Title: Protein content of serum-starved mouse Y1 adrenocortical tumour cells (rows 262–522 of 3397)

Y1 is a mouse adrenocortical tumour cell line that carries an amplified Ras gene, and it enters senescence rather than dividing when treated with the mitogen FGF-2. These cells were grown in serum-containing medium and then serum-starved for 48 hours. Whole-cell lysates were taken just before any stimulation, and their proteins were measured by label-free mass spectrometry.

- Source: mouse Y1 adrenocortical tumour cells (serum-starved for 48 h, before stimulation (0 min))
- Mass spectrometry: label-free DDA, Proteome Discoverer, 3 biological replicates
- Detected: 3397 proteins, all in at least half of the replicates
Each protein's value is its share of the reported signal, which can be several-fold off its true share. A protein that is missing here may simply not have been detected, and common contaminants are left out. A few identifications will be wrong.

262. Kpnb1, Importin subunit beta-1	0.072%
263. Fdx1, Adrenodoxin, mitochondrial	0.072%
264. Me2, NAD-dependent malic enzyme, mitochondrial	0.071%
265. Sod2, Superoxide dismutase [Mn], mitochondrial	0.071%
266. Nop58, Nucleolar protein 58	0.07%
267. Ddx21, Nucleolar RNA helicase 2	0.07%
268. Rps6ka3, Ribosomal protein S6 kinase alpha-3	0.07%
269. Khsrp, Far upstream element-binding protein 2	0.07%
270. Rps15, Small ribosomal subunit protein uS19	0.07%
271. Rpl22, Large ribosomal subunit protein eL22	0.07%
272. Tpm1, Tropomyosin alpha-1 chain	0.07%
273. Pdha1, Pyruvate dehydrogenase E1 component subunit alpha, somatic form, mitochondrial	0.07%
274. Prdx2, Peroxiredoxin-2	0.07%
275. Gpd2, Glycerol-3-phosphate dehydrogenase, mitochondrial	0.069%
276. Rpl12, Large ribosomal subunit protein uL11	0.069%
277. Rpl19, Large ribosomal subunit protein eL19	0.069%
278. Rps26, Small ribosomal subunit protein eS26	0.069%
279. Cyc1, Cytochrome c1, heme protein, mitochondrial	0.068%
280. Rpl27a, Large ribosomal subunit protein uL15	0.068%
281. Rps10, Small ribosomal subunit protein eS10	0.067%
282. Rab7a, Ras-related protein Rab-7a	0.067%
283. Vdac3, Non-selective voltage-gated ion channel VDAC3	0.067%
284. Rps17, Small ribosomal subunit protein eS17	0.067%
285. Akr1b1, Aldo-keto reductase family 1 member B1	0.066%
286. Atp5if1, ATPase inhibitor, mitochondrial	0.066%
287. Rps20, Small ribosomal subunit protein uS10	0.065%
288. Rpl13a, Large ribosomal subunit protein uL13	0.065%
289. Parp1, Poly [ADP-ribose] polymerase 1	0.065%
290. Ndufs1, NADH-ubiquinone oxidoreductase 75 kDa subunit, mitochondrial	0.065%
291. Gaa, Lysosomal alpha-glucosidase	0.065%
292. Tln1, Talin-1	0.065%
293. Pcbp1, Poly(rC)-binding protein 1	0.065%
294. Ivd, Isovaleryl-CoA dehydrogenase, mitochondrial	0.064%
295. Grpel1, GrpE protein homolog 1, mitochondrial	0.064%
296. Dhx15, ATP-dependent RNA helicase DHX15	0.064%
297. Srsf3, Serine/arginine-rich splicing factor 3	0.064%
298. Gcn1, Stalled ribosome sensor GCN1	0.064%
299. Rab2a, Ras-related protein Rab-2A	0.064%
300. Tm7sf3, Transmembrane 7 superfamily member 3	0.063%
301. Cox6a1, Cytochrome c oxidase subunit 6A1, mitochondrial	0.063%
302. Pebp1, Phosphatidylethanolamine-binding protein 1	0.063%
303. Tpr, Nucleoprotein TPR	0.063%
304. Rpl17, Large ribosomal subunit protein uL22	0.063%
305. Dlst, Dihydrolipoyllysine-residue succinyltransferase component of 2-oxoglutarate dehydrogenase complex, mitochondrial	0.062%
306. Rpl18a, Large ribosomal subunit protein eL20	0.062%
307. Rab1a, Ras-related protein Rab-1A	0.062%
308. P4ha1, Prolyl 4-hydroxylase subunit alpha-1	0.062%
309. Ywhaz, 14-3-3 protein zeta/delta	0.062%
310. Prpf8, Pre-mRNA-processing-splicing factor 8	0.062%
311. Asah1, Acid ceramidase	0.061%
312. Mdh1, Malate dehydrogenase, cytoplasmic	0.061%
313. Eef1d, Elongation factor 1-delta	0.06%
314. Hk1, Hexokinase-1	0.06%
315. Uba1, Ubiquitin-like modifier-activating enzyme 1	0.06%
316. Uqcrb, Cytochrome b-c1 complex subunit 7	0.06%
317. Cavin1, Caveolae-associated protein 1	0.059%
318. Vapa, Vesicle-associated membrane protein-associated protein A	0.059%
319. Rps23, Small ribosomal subunit protein uS12	0.059%
320. Ndufa4, Cytochrome c oxidase subunit NDUFA4	0.059%
321. Mthfd1l, Monofunctional C1-tetrahydrofolate synthase, mitochondrial	0.058%
322. Eif3a, Eukaryotic translation initiation factor 3 subunit A	0.058%
323. Vat1, Synaptic vesicle membrane protein VAT-1 homolog	0.058%
324. Rplp1, Large ribosomal subunit protein P1	0.058%
325. Rps14, Small ribosomal subunit protein uS11	0.058%
326. Rab21, Ras-related protein Rab-21	0.058%
327. Rpl31, Large ribosomal subunit protein eL31	0.058%
328. Atp6v1a, V-type proton ATPase catalytic subunit A	0.058%
329. Rps24, Small ribosomal subunit protein eS24	0.058%
330. Cox6c, Cytochrome c oxidase subunit 6C	0.057%
331. Rpl30, Large ribosomal subunit protein eL30	0.057%
332. Gstm2, Glutathione S-transferase Mu 2	0.057%
333. Eef1b, Elongation factor 1-beta	0.057%
334. Tsfm, Elongation factor Ts, mitochondrial	0.057%
335. Idh1, Isocitrate dehydrogenase [NADP] cytoplasmic	0.056%
336. Myl6, Myosin light polypeptide 6	0.055%
337. Ywhae, 14-3-3 protein epsilon	0.055%
338. Arhgdia, Rho GDP-dissociation inhibitor 1	0.054%
339. Flna, Filamin-A	0.054%
340. Rpl35, Large ribosomal subunit protein uL29	0.054%
341. Rpl24, Large ribosomal subunit protein eL24	0.054%
342. Txndc5, Thioredoxin domain-containing protein 5	0.054%
343. Eftud2, 116 kDa U5 small nuclear ribonucleoprotein component	0.054%
344. Rab14, Ras-related protein Rab-14	0.054%
345. Ktn1, Kinectin	0.054%
346. Hint1, Adenosine 5'-monophosphoramidase HINT1	0.054%
347. Mrps30, Large ribosomal subunit protein mL65	0.053%
348. Nop2, 28S rRNA (cytosine-C(5))-methyltransferase	0.052%
349. Park7, Parkinson disease protein 7 homolog	0.052%
350. Chchd3, MICOS complex subunit Mic19	0.052%
351. Etfdh, Electron transfer flavoprotein-ubiquinone oxidoreductase, mitochondrial	0.052%
352. Ssb, Lupus La protein homolog	0.051%
353. Myof, Myoferlin	0.051%
354. Rsl1d1, Ribosomal L1 domain-containing protein 1	0.051%
355. Fkbp9, Peptidyl-prolyl cis-trans isomerase FKBP9	0.051%
356. Hnrnpa0, Heterogeneous nuclear ribonucleoprotein A0	0.051%
357. Tardbp, TAR DNA-binding protein 43	0.051%
358. Dars1, Aspartate--tRNA ligase, cytoplasmic	0.05%
359. Hnrnpf, Heterogeneous nuclear ribonucleoprotein F	0.05%
360. Anxa6, Annexin A6	0.05%
361. Sf3b1, Splicing factor 3B subunit 1	0.05%
362. Sucla2, Succinate--CoA ligase [ADP-forming] subunit beta, mitochondrial	0.05%
363. Scp2, Sterol carrier protein 2	0.049%
364. Matr3, Matrin-3	0.049%
365. Eif4a3, Eukaryotic initiation factor 4A-III	0.049%
366. Sfxn3, Sideroflexin-3	0.049%
367. Cbx3, Chromobox protein homolog 3	0.049%
368. Nucb1, Nucleobindin-1	0.049%
369. Acot13, Acyl-coenzyme A thioesterase 13	0.049%
370. Vars1, Valine--tRNA ligase	0.049%
371. Uggt1, UDP-glucose:glycoprotein glucosyltransferase 1	0.048%
372. Fus, RNA-binding protein FUS	0.048%
373. Afg3l2, Mitochondrial inner membrane m-AAA protease component AFG3L2	0.048%
374. Hnrnpul2, Heterogeneous nuclear ribonucleoprotein U-like protein 2	0.048%
375. Rtn4, Reticulon-4	0.048%
376. Glg1, Golgi apparatus protein 1	0.048%
377. Atp5f1d, ATP synthase F(1) complex subunit delta, mitochondrial	0.048%
378. Actn1, Alpha-actinin-1	0.047%
379. Aldh7a1, Alpha-aminoadipic semialdehyde dehydrogenase	0.047%
380. Set, Protein SET	0.047%
381. Smarca5, SWI/SNF-related matrix-associated actin-dependent regulator of chromatin subfamily A member 5	0.047%
382. Psma1, Proteasome subunit alpha type-1	0.047%
383. Prpf19, Pre-mRNA-processing factor 19	0.046%
384. Pygm, Glycogen phosphorylase, muscle form	0.046%
385. Me1, NADP-dependent malic enzyme	0.046%
386. Gsn, Gelsolin	0.046%
387. Eci1, Enoyl-CoA delta isomerase 1, mitochondrial	0.045%
388. Hnrnpd, Heterogeneous nuclear ribonucleoprotein D0	0.045%
389. Slc25a11, Mitochondrial 2-oxoglutarate/malate carrier protein	0.045%
390. Pa2g4, Proliferation-associated protein 2G4	0.045%
391. Gls, Glutaminase kidney isoform, mitochondrial	0.045%
392. Acaa1a, 3-ketoacyl-CoA thiolase A, peroxisomal	0.044%
393. Pmpca, Mitochondrial-processing peptidase subunit alpha	0.044%
394. Decr1, 2,4-dienoyl-CoA reductase [(3E)-enoyl-CoA-producing], mitochondrial	0.044%
395. Ppp2r1a, Serine/threonine-protein phosphatase 2A 65 kDa regulatory subunit A alpha isoform	0.044%
396. Gstt1, Glutathione S-transferase theta-1	0.044%
397. Rpn2, Dolichyl-diphosphooligosaccharide--protein glycosyltransferase subunit 2	0.044%
398. Ilf3, Interleukin enhancer-binding factor 3	0.044%
399. Arf5, ADP-ribosylation factor 5	0.044%
400. Eif3b, Eukaryotic translation initiation factor 3 subunit B	0.044%
401. Fv4, Retrovirus-related Env polyprotein from Fv-4 locus	0.044%
402. Rab11b, Ras-related protein Rab-11B	0.044%
403. Mmut, Methylmalonyl-CoA mutase, mitochondrial	0.044%
404. Iqgap1, Ras GTPase-activating-like protein IQGAP1	0.043%
405. Chd4, Chromodomain-helicase-DNA-binding protein 4	0.043%
406. Tfrc, Transferrin receptor protein 1	0.043%
407. Pc, Pyruvate carboxylase, mitochondrial	0.043%
408. Cpt1a, Carnitine O-palmitoyltransferase 1, liver isoform	0.043%
409. Rhoa, Transforming protein RhoA	0.043%
410. Elavl1, ELAV-like protein 1	0.043%
411. Hdlbp, Vigilin	0.042%
412. Got1, Aspartate aminotransferase, cytoplasmic	0.042%
413. Erp29, Endoplasmic reticulum resident protein 29	0.042%
414. Gstp1, Glutathione S-transferase P 1	0.042%
415. Eprs1, Bifunctional glutamate/proline--tRNA ligase	0.042%
416. Txndc12, Thioredoxin domain-containing protein 12	0.042%
417. G3bp1, Ras GTPase-activating protein-binding protein 1	0.042%
418. Raly, RNA-binding protein Raly	0.042%
419. Srsf7, Serine/arginine-rich splicing factor 7	0.042%
420. Khdrbs1, KH domain-containing, RNA-binding, signal transduction-associated protein 1	0.042%
421. Ddx17, Probable ATP-dependent RNA helicase DDX17	0.041%
422. Caprin2, Caprin-2	0.041%
423. Ass1, Argininosuccinate synthase	0.041%
424. Rpl28, Large ribosomal subunit protein eL28	0.041%
425. Rps21, Small ribosomal subunit protein eS21	0.041%
426. Cdc42, Cell division control protein 42 homolog	0.041%
427. Tmpo, Lamina-associated polypeptide 2, isoforms beta/delta/epsilon/gamma	0.04%
428. Serbp1, SERPINE1 mRNA-binding protein 1	0.04%
429. Rars1, Arginine--tRNA ligase, cytoplasmic	0.04%
430. Nedd4, E3 ubiquitin-protein ligase NEDD4	0.04%
431. Nup98, Nuclear pore complex protein Nup98-Nup96	0.04%
432. Atp5mg, ATP synthase F(0) complex subunit g, mitochondrial	0.04%
433. Atad3a, ATPase family AAA domain-containing protein 3A	0.039%
434. Rps28, Small ribosomal subunit protein eS28	0.039%
435. Fkbp10, Peptidyl-prolyl cis-trans isomerase FKBP10	0.039%
436. Pmpcb, Mitochondrial-processing peptidase subunit beta	0.039%
437. Psma7, Proteasome subunit alpha type-7	0.039%
438. Ap2b1, AP-2 complex subunit beta	0.039%
439. Fam162a, Protein FAM162A	0.039%
440. Hsd17b10, 3-hydroxyacyl-CoA dehydrogenase type-2	0.039%
441. Atic, Bifunctional purine biosynthesis protein ATIC	0.039%
442. Tomm70, Mitochondrial import receptor subunit TOM70	0.038%
443. Acad9, Complex I assembly factor ACAD9, mitochondrial	0.038%
444. Ilf2, Interleukin enhancer-binding factor 2	0.038%
445. Nolc1, Nucleolar and coiled-body phosphoprotein 1	0.038%
446. Prdx6, Peroxiredoxin-6	0.038%
447. Rcc1, Regulator of chromosome condensation	0.038%
448. Rbbp7, Histone-binding protein RBBP7	0.038%
449. Ehd1, EH domain-containing protein 1	0.038%
450. Mtatp8, ATP synthase F(0) complex subunit 8	0.038%
451. Atp5me, ATP synthase F(0) complex subunit e, mitochondrial	0.037%
452. S100a10, Protein S100-A10	0.037%
453. Rps27, Small ribosomal subunit protein eS27	0.037%
454. Rps5, Small ribosomal subunit protein uS7	0.037%
455. Rps27a, Ubiquitin-ribosomal protein eS31 fusion protein	0.037%
456. Ruvbl1, RuvB-like 1	0.037%
457. Sdhb, Succinate dehydrogenase [ubiquinone] iron-sulfur subunit, mitochondrial	0.037%
458. Hp1bp3, Heterochromatin protein 1-binding protein 3	0.037%
459. Sod1, Superoxide dismutase [Cu-Zn]	0.036%
460. Rcn3, Reticulocalbin-3	0.036%
461. Ak3, GTP:AMP phosphotransferase AK3, mitochondrial	0.036%
462. Glb1, Beta-galactosidase	0.036%
463. Pgd, 6-phosphogluconate dehydrogenase, decarboxylating	0.036%
464. Actr3, Actin-related protein 3	0.036%
465. Pdcd11, Protein RRP5 homolog	0.036%
466. Cnpy2, Protein canopy homolog 2	0.036%
467. Htra1, Serine protease HTRA1	0.036%
468. Hsph1, Heat shock protein 105 kDa	0.036%
469. Ddb1, DNA damage-binding protein 1	0.036%
470. Atp6v1b2, V-type proton ATPase subunit B, brain isoform	0.036%
471. Snrpd1, Small nuclear ribonucleoprotein Sm D1	0.036%
472. Ctsz, Cathepsin Z	0.036%
473. Rpl38, Large ribosomal subunit protein eL38	0.035%
474. Fkbp4, Peptidyl-prolyl cis-trans isomerase FKBP4	0.035%
475. Snu13, NHP2-like protein 1	0.035%
476. Asph, Aspartyl/asparaginyl beta-hydroxylase	0.035%
477. Erp44, Endoplasmic reticulum resident protein 44	0.035%
478. Myo1c, Unconventional myosin-Ic	0.035%
479. Rpl34, Large ribosomal subunit protein eL34	0.035%
480. Dkc1, H/ACA ribonucleoprotein complex subunit DKC1	0.035%
481. Wdr1, WD repeat-containing protein 1	0.035%
482. Ndufa13, NADH dehydrogenase [ubiquinone] 1 alpha subcomplex subunit 13	0.035%
483. Rbm14, RNA-binding protein 14	0.035%
484. Nap1l1, Nucleosome assembly protein 1-like 1	0.035%
485. Top1, DNA topoisomerase 1	0.035%
486. Snrnp70, U1 small nuclear ribonucleoprotein 70 kDa	0.035%
487. Ide, Insulin-degrading enzyme	0.035%
488. Acad8, Isobutyryl-CoA dehydrogenase, mitochondrial	0.034%
489. Eif2s1, Eukaryotic translation initiation factor 2 subunit 1	0.034%
490. Rbm3, RNA-binding protein 3	0.034%
491. Cand1, Cullin-associated NEDD8-dissociated protein 1	0.034%
492. Slc3a2, Amino acid transporter heavy chain SLC3A2	0.033%
493. Ppp1ca, Serine/threonine-protein phosphatase PP1-alpha catalytic subunit	0.033%
494. Psmd2, 26S proteasome non-ATPase regulatory subunit 2	0.033%
495. Capzb, F-actin-capping protein subunit beta	0.033%
496. Atp1b1, Sodium/potassium-transporting ATPase subunit beta-1	0.033%
497. Snrpb, Small nuclear ribonucleoprotein-associated protein B	0.033%
498. Ctps1, CTP synthase 1	0.033%
499. St13, Hsc70-interacting protein	0.033%
500. Nipsnap2, Protein NipSnap homolog 2	0.033%
501. Samm50, Sorting and assembly machinery component 50 homolog	0.033%
502. Lap3, Cytosol aminopeptidase	0.033%
503. Tubb4b, Tubulin beta-4B chain	0.033%
504. Tubb6, Tubulin beta-6 chain	0.033%
505. Pcna, Proliferating cell nuclear antigen	0.033%
506. Psma3, Proteasome subunit alpha type-3	0.033%
507. Eif2s3x, Eukaryotic translation initiation factor 2 subunit 3, X-linked	0.033%
508. Alyref, THO complex subunit 4	0.032%
509. Prdx5, Peroxiredoxin-5, mitochondrial	0.032%
510. Tpm3, Tropomyosin alpha-3 chain	0.032%
511. Dglucy, D-glutamate cyclase, mitochondrial	0.032%
512. Ywhaq, 14-3-3 protein theta	0.032%
513. Psmc4, 26S proteasome regulatory subunit 6B	0.032%
514. Pcbp2, Poly(rC)-binding protein 2	0.032%
515. Ybx1, Y-box-binding protein 1	0.032%
516. Ndufs2, NADH dehydrogenase [ubiquinone] iron-sulfur protein 2, mitochondrial	0.031%
517. Dhcr24, Delta(24)-sterol reductase	0.031%
518. Fkbp3, Peptidyl-prolyl cis-trans isomerase FKBP3	0.031%
519. Ehd2, EH domain-containing protein 2	0.031%
520. Ranbp1, Ran-specific GTPase-activating protein	0.031%
521. Ndufv1, NADH dehydrogenase [ubiquinone] flavoprotein 1, mitochondrial	0.031%
522. C1qbp, Complement component 1 Q subcomponent-binding protein, mitochondrial	0.031%